Title: udk (Uridine kinase), Bacillus subtilis

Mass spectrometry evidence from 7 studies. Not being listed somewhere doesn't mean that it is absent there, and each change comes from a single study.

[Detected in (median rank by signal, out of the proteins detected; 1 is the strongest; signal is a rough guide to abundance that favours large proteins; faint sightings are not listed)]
- cultured cells	rank 540 of 1700 (5 studies, 310 to 650)
- spores	rank 790 of 1800 (1 study)
- pellicle biofilm	rank 1000 of 2500 (1 study)

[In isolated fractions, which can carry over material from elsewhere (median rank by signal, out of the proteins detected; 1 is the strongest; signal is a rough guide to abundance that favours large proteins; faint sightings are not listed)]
- cultured cells, soluble fraction	rank 450 of 1700 (1 study)

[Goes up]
- Bacillus subtilis 168 cells grown in LB | ymcA deletion vs wild type, late exponential phase | 1.8x (n=4)
- Bacillus subtilis 168 cells grown in LB | ymcA deletion vs (p)ppGpp0 parent, late exponential phase | 1.8x (n=4)

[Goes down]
- Bacillus subtilis PY79 wild-type cells | 3% ethanol (60 min) vs untreated | 1.6x (n=3)
- Bacillus subtilis PY79 cells with clean deletion of rsbRA-rsbS and all other stressosome components | 3% ethanol (60 min) vs untreated, in stressosome deletion strain | 1.8x (n=3)
- Bacillus subtilis PY79 cells with stop codons in rsbRA and rsbS and deletion of other stressosome components | 3% ethanol (60 min) vs untreated, in rsbRA/rsbS stop-codon strain | 1.6x (n=3)
- Bacillus subtilis cultures grown in LB medium at 37 °C | 60 min at 54 °C vs before heat shock, wild type | 1.8x (n=3)
- Bacillus subtilis 168 cells grown in LB | transition phase vs late exponential phase, wild type | 1.8x (n=4)
- pellicle biofilm of Bacillus subtilis NCIB 3610 | 20 h vs 8 h of biofilm growth | 4.1x (n=3)
- pellicle biofilm of Bacillus subtilis NCIB 3610 | 32 h vs 8 h of biofilm growth | 6.3x (n=3)